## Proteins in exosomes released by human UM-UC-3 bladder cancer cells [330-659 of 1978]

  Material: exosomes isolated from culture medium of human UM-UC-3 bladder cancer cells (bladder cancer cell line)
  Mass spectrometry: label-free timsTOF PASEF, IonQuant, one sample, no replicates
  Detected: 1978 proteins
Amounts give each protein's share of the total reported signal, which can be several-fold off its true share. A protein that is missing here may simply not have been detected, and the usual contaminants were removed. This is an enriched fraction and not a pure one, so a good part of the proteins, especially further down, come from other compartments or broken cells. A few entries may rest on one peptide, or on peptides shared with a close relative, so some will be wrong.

Fibulin-1 (FBLN1): 590 ppm; Caveolae-associated protein 1 (CAVIN1): 590 ppm; Leukotriene A-4 hydrolase (LTA4H): 590 ppm; Large ribosomal subunit protein eL6 (RPL6): 590 ppm; Small ribosomal subunit protein uS17 (RPS11): 580 ppm; Syntaxin-4 (STX4): 580 ppm; Large ribosomal subunit protein uL15 (RPL27A): 580 ppm; T-complex protein 1 subunit epsilon (CCT5): 580 ppm; Peroxiredoxin-2 (PRDX2): 580 ppm; RuvB-like 1 (RUVBL1): 580 ppm; Ras-related protein Rap-2a (RAP2A): 580 ppm; Alpha-actinin-1 (ACTN1): 580 ppm; Guanine nucleotide-binding protein G(q) subunit alpha (GNAQ): 570 ppm; Probable ATP-dependent RNA helicase DDX5 (DDX5): 570 ppm; Importin-5 (IPO5): 570 ppm; Eukaryotic translation initiation factor 3 subunit C (EIF3C): 570 ppm; Glycogen phosphorylase, liver form (PYGL): 570 ppm; Protein S100-A8 (S100A8): 570 ppm; Myosin regulatory light chain 12B (MYL12B): 570 ppm; Glyceraldehyde-3-phosphate dehydrogenase, testis-specific (GAPDHS): 570 ppm; Probable ATP-dependent RNA helicase DDX17 (DDX17): 560 ppm; Large ribosomal subunit protein uL14 (RPL23): 560 ppm.
Syndecan-4 (SDC4): 560 ppm; Histone H1.2 (H1-2): 560 ppm; Protein disulfide-isomerase A6 (PDIA6): 560 ppm; Heat shock 70 kDa protein 4 (HSPA4): 560 ppm; Adhesion G protein-coupled receptor E5 (ADGRE5): 560 ppm; Keratin, type II cytoskeletal 7 (KRT7): 560 ppm; Cyclin-dependent kinase 1 (CDK1): 560 ppm; Beta-2-microglobulin (B2M): 550 ppm; Synaptosomal-associated protein 23 (SNAP23): 550 ppm; Lysosome-associated membrane glycoprotein 2 (LAMP2): 550 ppm; Small ribosomal subunit protein uS8 (RPS15A): 550 ppm; Actin-related protein 2/3 complex subunit 2 (ARPC2): 550 ppm; Dystroglycan 1 (DAG1): 550 ppm; Dolichyl-diphosphooligosaccharide--protein glycosyltransferase 48 kDa subunit (DDOST): 540 ppm; Septin-7 (SEPTIN7): 540 ppm; Leucine--tRNA ligase, cytoplasmic (LARS1): 540 ppm; IST1 homolog (IST1): 540 ppm; Platelet glycoprotein Ib beta chain (GP1BB): 540 ppm; Heterogeneous nuclear ribonucleoprotein A1 (HNRNPA1): 540 ppm; Charged multivesicular body protein 3 (CHMP3): 540 ppm; Annexin A4 (ANXA4): 540 ppm; Acidic leucine-rich nuclear phosphoprotein 32 family member A (ANP32A): 530 ppm.
Small ribosomal subunit protein eS26 (RPS26): 530 ppm; Protocadherin Fat 4 (FAT4): 530 ppm; Ran-specific GTPase-activating protein (RANBP1): 530 ppm; Protein disulfide-isomerase A4 (PDIA4): 530 ppm; 26S proteasome non-ATPase regulatory subunit 11 (PSMD11): 530 ppm; Tropomyosin alpha-3 chain (TPM3): 530 ppm; Rho GDP-dissociation inhibitor 1 (ARHGDIA): 520 ppm; Large ribosomal subunit protein uL22 (RPL17): 520 ppm; Tropomyosin alpha-4 chain (TPM4): 520 ppm; Matrix metalloproteinase-14 (MMP14): 520 ppm; Malate dehydrogenase, cytoplasmic (MDH1): 520 ppm; ATP-dependent RNA helicase A (DHX9): 520 ppm; ATP-dependent RNA helicase DDX39A (DDX39A): 520 ppm; Kinesin-1 heavy chain (KIF5B): 520 ppm; 26S proteasome regulatory subunit 6A (PSMC3): 520 ppm; Neurofibromin (NF1): 510 ppm; Transmembrane 4 L6 family member 1 (TM4SF1): 510 ppm; Cation-independent mannose-6-phosphate receptor (IGF2R): 510 ppm; GTPase HRas (HRAS): 510 ppm; Large ribosomal subunit protein eL27 (RPL27): 500 ppm; Plectin (PLEC): 500 ppm; Small ribosomal subunit protein uS10 (RPS20): 500 ppm.
Heterogeneous nuclear ribonucleoprotein F (HNRNPF): 500 ppm; Glycogen phosphorylase, muscle form (PYGM): 490 ppm; Eukaryotic translation initiation factor 4 gamma 2 (EIF4G2): 490 ppm; Caveolin-1 (CAV1): 490 ppm; Plasminogen activator inhibitor 1 (SERPINE1): 490 ppm; Vesicle-associated membrane protein 2 (VAMP2): 490 ppm; RNA-binding protein FUS (FUS): 490 ppm; Eukaryotic translation initiation factor 5A-1 (EIF5A): 490 ppm; Syntaxin-binding protein 3 (STXBP3): 490 ppm; Golgi-associated plant pathogenesis-related protein 1 (GLIPR2): 490 ppm; GTP-binding protein Di-Ras2 (DIRAS2): 490 ppm; Protein TFG (TFG): 490 ppm; AP-1 complex subunit beta-1 (AP1B1): 490 ppm; Serine protease HTRA1 (HTRA1): 490 ppm; Actin-related protein 2 (ACTR2): 480 ppm; Basement membrane-specific heparan sulfate proteoglycan core protein (HSPG2): 480 ppm; GTP-binding protein Rheb (RHEB): 480 ppm; Heterogeneous nuclear ribonucleoprotein A3 (HNRNPA3): 480 ppm; Bifunctional purine biosynthesis protein ATIC (ATIC): 480 ppm; Large ribosomal subunit protein uL30 (RPL7): 480 ppm; Retinoic acid-induced protein 3 (GPRC5A): 470 ppm; Complement component 1 Q subcomponent-binding protein, mitochondrial (C1QBP): 470 ppm.
AP-2 complex subunit beta (AP2B1): 470 ppm; Histone H1.3 (H1-3): 470 ppm; X-ray repair cross-complementing protein 5 (XRCC5): 470 ppm; Protein ERGIC-53 (LMAN1): 470 ppm; Translocon-associated protein subunit delta (SSR4): 470 ppm; Endoplasmic reticulum resident protein 44 (ERP44): 460 ppm; Importin-7 (IPO7): 460 ppm; Transgelin-2 (TAGLN2): 460 ppm; Large ribosomal subunit protein uL13 (RPL13A): 460 ppm; EH domain-containing protein 1 (EHD1): 460 ppm; Small ribosomal subunit protein uS11 (RPS14): 460 ppm; Eukaryotic translation initiation factor 3 subunit F (EIF3F): 460 ppm; Ras-related protein Rab-21 (RAB21): 460 ppm; Small nuclear ribonucleoprotein Sm D2 (SNRPD2): 460 ppm; Neural cell adhesion molecule 1 (NCAM1): 450 ppm; Serine/threonine-protein phosphatase PP1-alpha catalytic subunit (PPP1CA): 450 ppm; Tumor susceptibility gene 101 protein (TSG101): 450 ppm; Large ribosomal subunit protein uL2 (RPL8): 450 ppm; Bifunctional phosphoribosylaminoimidazole carboxylase/phosphoribosylaminoimidazole succinocarboxamide synthetase (PAICS): 450 ppm; 26S proteasome regulatory subunit 6B (PSMC4): 450 ppm; DnaJ homolog subfamily C member 5 (DNAJC5): 450 ppm; Protein disulfide-isomerase (P4HB): 450 ppm.
Charged multivesicular body protein 4b (CHMP4B): 450 ppm; S-adenosylmethionine synthase isoform type-2 (MAT2A): 450 ppm; Peroxiredoxin-4 (PRDX4): 450 ppm; Spectrin beta chain, non-erythrocytic 1 (SPTBN1): 440 ppm; Asparagine synthetase [glutamine-hydrolyzing] (ASNS): 440 ppm; Rho GTPase-activating protein 17 (ARHGAP17): 440 ppm; Src substrate cortactin (CTTN): 440 ppm; ATP-dependent 6-phosphofructokinase, muscle type (PFKM): 440 ppm; 26S proteasome non-ATPase regulatory subunit 13 (PSMD13): 440 ppm; Ubiquitin-like modifier-activating enzyme 1 (UBA1): 440 ppm; Casein kinase II subunit alpha (CSNK2A1): 440 ppm; Peflin (PEF1): 430 ppm; S-adenosylhomocysteine hydrolase-like protein 1 (AHCYL1): 430 ppm; CD59 glycoprotein (CD59): 430 ppm; Bifunctional glutamate/proline--tRNA ligase (EPRS1): 430 ppm; Eukaryotic translation initiation factor 3 subunit A (EIF3A): 430 ppm; Thioredoxin-dependent peroxide reductase, mitochondrial (PRDX3): 430 ppm; Peptidyl-prolyl cis-trans isomerase FKBP1A (FKBP1A): 420 ppm; Glutaredoxin-3 (GLRX3): 420 ppm; Coatomer subunit alpha (COPA): 420 ppm; Elongation factor Tu, mitochondrial (TUFM): 420 ppm; Nucleolin (NCL): 420 ppm.
Ras GTPase-activating-like protein IQGAP1 (IQGAP1): 420 ppm; Serpin B6 (SERPINB6): 420 ppm; RuvB-like 2 (RUVBL2): 420 ppm; Large ribosomal subunit protein eL24 (RPL24): 420 ppm; Small ribosomal subunit protein uS12 (RPS23): 420 ppm; WD repeat-containing protein 1 (WDR1): 420 ppm; Cyclin-dependent kinase 2 (CDK2): 420 ppm; Hypoxanthine-guanine phosphoribosyltransferase (HPRT1): 420 ppm; 26S proteasome non-ATPase regulatory subunit 1 (PSMD1): 420 ppm; Exportin-2 (CSE1L): 420 ppm; Serine/threonine-protein phosphatase 2A 65 kDa regulatory subunit A alpha isoform (PPP2R1A): 420 ppm; cGMP-inhibited 3',5'-cyclic phosphodiesterase 3A (PDE3A): 420 ppm; Proliferating cell nuclear antigen (PCNA): 410 ppm; Ubiquitin-conjugating enzyme E2 N (UBE2N): 410 ppm; Large ribosomal subunit protein eL14 (RPL14): 410 ppm; Syntaxin-7 (STX7): 410 ppm; Protein arginine N-methyltransferase 5 (PRMT5): 410 ppm; Clusterin (CLU): 410 ppm; Ubiquitin carboxyl-terminal hydrolase isozyme L1 (UCHL1): 410 ppm; Macrophage migration inhibitory factor (MIF): 410 ppm; Proton-coupled zinc antiporter SLC30A1 (SLC30A1): 410 ppm; 26S proteasome regulatory subunit 8 (PSMC5): 410 ppm.
Serine/threonine-protein phosphatase PP1-gamma catalytic subunit (PPP1CC): 410 ppm; Large ribosomal subunit protein eL28 (RPL28): 400 ppm; Glutathione S-transferase omega-1 (GSTO1): 400 ppm; Serine/threonine-protein phosphatase PP1-beta catalytic subunit (PPP1CB): 400 ppm; Threonine--tRNA ligase 1, cytoplasmic (TARS1): 400 ppm; V-type proton ATPase catalytic subunit A (ATP6V1A): 400 ppm; Large ribosomal subunit protein eL15 (RPL15): 400 ppm; Serine/arginine-rich splicing factor 6 (SRSF6): 400 ppm; Stress-induced-phosphoprotein 1 (STIP1): 400 ppm; Vacuolar protein sorting-associated protein 4B (VPS4B): 400 ppm; CTP synthase 1 (CTPS1): 400 ppm; 2',3'-cyclic-nucleotide 3'-phosphodiesterase (CNP): 390 ppm; Secreted phosphoprotein 24 (SPP2): 390 ppm; CD99 antigen (CD99): 390 ppm; Large ribosomal subunit protein uL3 (RPL3): 390 ppm; Protein transport protein Sec24C (SEC24C): 390 ppm; Isoleucine--tRNA ligase, cytoplasmic (IARS1): 390 ppm; Large ribosomal subunit protein eL20 (RPL18A): 390 ppm; NAD(P)H dehydrogenase [quinone] 1 (NQO1): 390 ppm; 26S proteasome non-ATPase regulatory subunit 3 (PSMD3): 390 ppm; Melanoma-associated antigen 10 (MAGEA10): 390 ppm; Coatomer subunit beta (COPB1): 390 ppm.
Transcription intermediary factor 1-beta (TRIM28): 380 ppm; DNA replication licensing factor MCM3 (MCM3): 380 ppm; Anoctamin-6 (ANO6): 380 ppm; Importin subunit beta-1 (KPNB1): 380 ppm; Cell division control protein 42 homolog (CDC42): 380 ppm; Transportin-1 (TNPO1): 380 ppm; Isocitrate dehydrogenase [NADP] cytoplasmic (IDH1): 380 ppm; Hydroxymethylglutaryl-CoA synthase, cytoplasmic (HMGCS1): 380 ppm; AP-2 complex subunit alpha-1 (AP2A1): 380 ppm; Catenin alpha-1 (CTNNA1): 380 ppm; YA61: 380 ppm; MARCKS-related protein (MARCKSL1): 380 ppm; 26S proteasome non-ATPase regulatory subunit 6 (PSMD6): 380 ppm; BRO1 domain-containing protein BROX (BROX): 380 ppm; Large ribosomal subunit protein eL31 (RPL31): 370 ppm; Small ribosomal subunit protein eS24 (RPS24): 370 ppm; Serine incorporator 1 (SERINC1): 370 ppm; Eukaryotic translation initiation factor 4 gamma 1 (EIF4G1): 370 ppm; GMP synthase [glutamine-hydrolyzing] (GMPS): 370 ppm; Erlin-2 (ERLIN2): 370 ppm; Malate dehydrogenase, mitochondrial (MDH2): 370 ppm; Eukaryotic translation initiation factor 6 (EIF6): 370 ppm.
Galectin-3-binding protein (LGALS3BP): 370 ppm; Collagen alpha-1(VI) chain (COL6A1): 370 ppm; Creatine kinase M-type (CKM): 370 ppm; Calcium/calmodulin-dependent protein kinase type II subunit delta (CAMK2D): 370 ppm; Melanoma-associated antigen 4 (MAGEA4): 370 ppm; NEDD4 family-interacting protein 1 (NDFIP1): 370 ppm; Choline transporter-like protein 1 (SLC44A1): 370 ppm; Large ribosomal subunit protein uL23 (RPL23A): 370 ppm; Cytochrome b-c1 complex subunit 2, mitochondrial (UQCRC2): 370 ppm; Thy-1 membrane glycoprotein (THY1): 360 ppm; Syndecan-1 (SDC1): 360 ppm; E3 ubiquitin-protein ligase UBR4 (UBR4): 360 ppm; Y-box-binding protein 1 (YBX1): 360 ppm; High mobility group protein HMG-I/HMG-Y (HMGA1): 360 ppm; Alpha-aminoadipic semialdehyde dehydrogenase (ALDH7A1): 360 ppm; Septin-2 (SEPTIN2): 360 ppm; Insulin-like growth factor 2 mRNA-binding protein 2 (IGF2BP2): 360 ppm; Elongation factor 1-delta (EEF1D): 360 ppm; ATP-binding cassette sub-family E member 1 (ABCE1): 360 ppm; Acetyl-CoA acetyltransferase, cytosolic (ACAT2): 360 ppm; Fascin (FSCN1): 360 ppm; ATP-citrate synthase (ACLY): 360 ppm.
Eukaryotic translation initiation factor 3 subunit E (EIF3E): 360 ppm; Serine/arginine-rich splicing factor 4 (SRSF4): 360 ppm; Proteasome subunit alpha type-7 (PSMA7): 360 ppm; UDP-N-acetylhexosamine pyrophosphorylase (UAP1): 360 ppm; Metal cation symporter ZIP14 (SLC39A14): 350 ppm; Obg-like ATPase 1 (OLA1): 350 ppm; 6-phosphogluconate dehydrogenase, decarboxylating (PGD): 350 ppm; Small nuclear ribonucleoprotein Sm D3 (SNRPD3): 350 ppm; Aspartate--tRNA ligase, cytoplasmic (DARS1): 350 ppm; Integrin alpha-4 (ITGA4): 350 ppm; Signal transducing adapter molecule 1 (STAM): 350 ppm; Elongation factor 1-beta (EEF1B2): 350 ppm; Fermitin family homolog 2 (FERMT2): 350 ppm; Pachytene checkpoint protein 2 homolog (TRIP13): 350 ppm; Beta-parvin (PARVB): 350 ppm; Vacuolar protein sorting-associated protein VTA1 homolog (VTA1): 350 ppm; Large ribosomal subunit protein eL19 (RPL19): 350 ppm; Transmembrane emp24 domain-containing protein 2 (TMED2): 350 ppm; Protein diaphanous homolog 1 (DIAPH1): 340 ppm; Protein AHNAK2 (AHNAK2): 340 ppm; 26S proteasome non-ATPase regulatory subunit 12 (PSMD12): 340 ppm; Epiplakin (EPPK1): 340 ppm.
Protein kinase C beta type (PRKCB): 340 ppm; Mitogen-activated protein kinase kinase kinase kinase 4 (MAP4K4): 340 ppm; RNA-binding protein EWS (EWSR1): 340 ppm; Pigment epithelium-derived factor (SERPINF1): 340 ppm; Charged multivesicular body protein 1b (CHMP1B): 340 ppm; Adenine phosphoribosyltransferase (APRT): 340 ppm; Tropomyosin alpha-1 chain (TPM1): 330 ppm; Proliferation-associated protein 2G4 (PA2G4): 330 ppm; Clathrin light chain B (CLTB): 330 ppm; Tenascin-X (TNXB): 330 ppm; Small ribosomal subunit protein uS15 (RPS13): 330 ppm; Vacuolar protein sorting-associated protein 37B (VPS37B): 330 ppm; MOB kinase activator 1B (MOB1B): 330 ppm; AP-2 complex subunit alpha-2 (AP2A2): 330 ppm; Methionine--tRNA ligase, cytoplasmic (MARS1): 330 ppm; 26S proteasome non-ATPase regulatory subunit 7 (PSMD7): 330 ppm; Disco-interacting protein 2 homolog B (DIP2B): 330 ppm; Vacuolar protein sorting-associated protein 35 (VPS35): 330 ppm; Small ribosomal subunit protein uS7 (RPS5): 330 ppm; Eukaryotic translation initiation factor 3 subunit B (EIF3B): 330 ppm; Transmembrane 9 superfamily member 2 (TM9SF2): 330 ppm; Plastin-3 (PLS3): 330 ppm.
Catenin beta-1 (CTNNB1): 330 ppm; Vacuolar protein sorting-associated protein 4A (VPS4A): 330 ppm; Dynamin-1-like protein (DNM1L): 330 ppm; B-cell receptor-associated protein 31 (BCAP31): 330 ppm; Vesicular integral-membrane protein VIP36 (LMAN2): 330 ppm; Cytoplasmic FMR1-interacting protein 1 (CYFIP1): 330 ppm; Small ribosomal subunit protein eS27 (RPS27): 320 ppm; ATP-dependent RNA helicase DDX3X (DDX3X): 320 ppm; Serine--tRNA ligase, cytoplasmic (SARS1): 320 ppm; Small COPII coat GTPase SAR1A (SAR1A): 320 ppm; D-3-phosphoglycerate dehydrogenase (PHGDH): 320 ppm; Sequestosome-1 (SQSTM1): 320 ppm; V-type proton ATPase 116 kDa subunit a 1 (ATP6V0A1): 320 ppm; Calcium/calmodulin-dependent protein kinase type II subunit gamma (CAMK2G): 320 ppm; Gap junction alpha-1 protein (GJA1): 320 ppm; Polypyrimidine tract-binding protein 1 (PTBP1): 320 ppm; Microsomal glutathione S-transferase 1 (MGST1): 320 ppm; Alcohol dehydrogenase class-3 (ADH5): 320 ppm; Prelamin-A/C (LMNA): 320 ppm; Eukaryotic translation initiation factor 3 subunit D (EIF3D): 320 ppm; DnaJ homolog subfamily A member 2 (DNAJA2): 320 ppm; Prefoldin subunit 6 (PFDN6): 320 ppm.
Stathmin (STMN1): 320 ppm; Squalene synthase (FDFT1): 320 ppm; Methylosome protein WDR77 (WDR77): 320 ppm; Leucyl-cystinyl aminopeptidase (LNPEP): 320 ppm; Cytoplasmic dynein 1 light intermediate chain 1 (DYNC1LI1): 310 ppm; Extended synaptotagmin-1 (ESYT1): 310 ppm; Small nuclear ribonucleoprotein E (SNRPE): 310 ppm; ADP-ribosylation factor-like protein 1 (ARL1): 310 ppm; Proteasome subunit alpha type-6 (PSMA6): 310 ppm; Ran GTPase-activating protein 1 (RANGAP1): 310 ppm; Ubiquitin thioesterase OTUB1 (OTUB1): 310 ppm; Tubulin-folding cofactor B (TBCB): 310 ppm; Integrin beta-5 (ITGB5): 310 ppm; Dynamin-2 (DNM2): 310 ppm; Matrin-3 (MATR3): 310 ppm; Tyrosine-protein kinase JAK1 (JAK1): 310 ppm; Alpha-soluble NSF attachment protein (NAPA): 310 ppm; Cold shock domain-containing protein E1 (CSDE1): 310 ppm; Protein transport protein Sec31A (SEC31A): 310 ppm; Catenin alpha-2 (CTNNA2): 310 ppm; Splicing factor, proline- and glutamine-rich (SFPQ): 310 ppm; Peroxisomal multifunctional enzyme type 2 (HSD17B4): 310 ppm.
Hepatocyte growth factor-regulated tyrosine kinase substrate (HGS): 310 ppm; Secretory carrier-associated membrane protein 3 (SCAMP3): 310 ppm; Phenylalanine--tRNA ligase alpha subunit (FARSA): 310 ppm; Small nuclear ribonucleoprotein Sm D1 (SNRPD1): 310 ppm; Clathrin interactor 1 (CLINT1): 310 ppm; FACT complex subunit SPT16 (SUPT16H): 310 ppm; Rab GDP dissociation inhibitor alpha (GDI1): 310 ppm; DNA replication licensing factor MCM4 (MCM4): 300 ppm; F-actin-capping protein subunit alpha-2 (CAPZA2): 300 ppm; Large ribosomal subunit protein eL33 (RPL35A): 300 ppm; Platelet-activating factor acetylhydrolase IB subunit beta (PAFAH1B1): 300 ppm; Large ribosomal subunit protein uL11 (RPL12): 300 ppm; FERM, ARHGEF and pleckstrin domain-containing protein 1 (FARP1): 300 ppm; Thrombospondin-4 (THBS4): 300 ppm; Charged multivesicular body protein 5 (CHMP5): 300 ppm; Ubiquitin-like modifier-activating enzyme 6 (UBA6): 300 ppm; ATP-binding cassette sub-family C member 4 (ABCC4): 300 ppm; Enhancer of rudimentary homolog (ERH): 300 ppm; Cullin-associated NEDD8-dissociated protein 1 (CAND1): 300 ppm; Parkinson disease protein 7 (PARK7): 300 ppm; Coronin-1C (CORO1C): 290 ppm; Fermitin family homolog 1 (FERMT1): 290 ppm.